## purB (Adenylosuccinate lyase) in Rhizobium favelukesii [W6RUK6]

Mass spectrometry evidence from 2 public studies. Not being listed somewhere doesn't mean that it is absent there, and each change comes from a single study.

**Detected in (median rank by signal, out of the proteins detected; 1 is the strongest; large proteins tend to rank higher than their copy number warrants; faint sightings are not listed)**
- cultured cells | rank 220 of 3300 (1 study)

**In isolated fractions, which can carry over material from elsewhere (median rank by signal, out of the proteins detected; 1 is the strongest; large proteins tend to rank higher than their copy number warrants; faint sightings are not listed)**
- cultured cells, cytosol | rank 140 of 1800 (1 study)
- cultured cells, culture medium | rank 200 of 1000 (1 study)